## C22orf31 – Uncharacterized protein C22orf31, Homo sapiens [O95567]

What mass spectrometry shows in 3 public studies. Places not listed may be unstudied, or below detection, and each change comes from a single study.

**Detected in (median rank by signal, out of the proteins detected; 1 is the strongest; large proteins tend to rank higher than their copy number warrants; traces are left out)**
- KM12 cells	rank 3100 of 6700 (1 study)

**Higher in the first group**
- 10 mM FAC vs untreated — human Huh7 hepatoma cells — 1.5× (n=4)
- JNJ-64619178 plus indisulam (96 h) vs DMSO — human PSN1 pancreatic cancer cells — 1.5× (n=8)